Golph3 Golgi phosphoprotein 3 in Rattus norvegicus [Q9ERE4]

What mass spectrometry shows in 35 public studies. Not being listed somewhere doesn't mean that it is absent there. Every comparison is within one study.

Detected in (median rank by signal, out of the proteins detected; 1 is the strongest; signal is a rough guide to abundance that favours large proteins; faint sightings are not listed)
• RCS cells  #970 of 3400 (1 study)
• spermatocytes  #1400 of 4300 (1 study)
• ovary  #1300 of 2400 (1 study)
• cerebellum molecular layer  #1900 of 5100 (1 study)
• spermatids  #1800 of 4200 (1 study)
• INS-1E cells  #2800 of 10000 (1 study)
• Sertoli cells  #1800 of 4400 (1 study)
• cerebellar white matter  #2000 of 4900 (1 study)
• primary hepatocytes  #1400 of 2200 (1 study)
• medial amygdala  #2000 of 4500 (1 study)
• oligodendrocyte precursor cells  #1800 of 3400 (1 study)
• cardiac fibroblasts  #1600 of 2800 (1 study)
• INS-1 832/13 cells  #1800 of 3200 (1 study)
• NR8383 cells  #2500 of 6000 (1 study)
• kidney  #2800 of 7600 (2 studies, 2000 to 3600)
• cardiomyocytes  #2000 of 4000 (3 studies, 1900 to 3600)
• submandibular gland  #2300 of 4700 (1 study)
• primitive heart tube  #2900 of 7100 (1 study)
• liver  #2200 of 4100 (3 studies, 2000 to 2300)
• heart  #2900 of 6500 (2 studies)
• kidney tubules  #2800 of 5900 (1 study)
• heart primordium  #3100 of 7200 (1 study)
• lung  #3200 of 7600 (2 studies, 3100 to 3400)
• PC12 cells  #2300 of 3700 (2 studies, 2200 to 2400)
• neurointermediate lobe of pituitary  #3300 of 7400 (2 studies, 2400 to 4100)
• bone marrow mesenchymal stromal cells  #3300 of 7300 (1 study)
• trigeminal ganglion  #2700 of 4800 (1 study)
• medial prefrontal cortex  #2800 of 4500 (1 study)
• cultured neuronal cells  #3700 of 6300 (1 study)
• right atrium  #3500 of 5700 (1 study)
• glomerulus  #4000 of 6200 (1 study)
• spinal cord  #4500 of 6600 (3 studies, 2800 to 4900)

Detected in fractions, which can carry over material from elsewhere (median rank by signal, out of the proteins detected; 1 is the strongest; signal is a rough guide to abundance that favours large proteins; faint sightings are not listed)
• INS-1E cells, membranes  #2200 of 9300 (1 study)

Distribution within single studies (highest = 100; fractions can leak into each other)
• fractions of INS-1E cells: membranes 100, whole 78, nucleus 25, cytoplasm 14

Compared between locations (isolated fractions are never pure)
• Rattus norvegicus INS-1E cells | cytoplasm vs total lysate | 6.7× lower (n=3)
• Rattus norvegicus INS-1E cells | nucleus vs total lysate | 3.1× lower (n=3)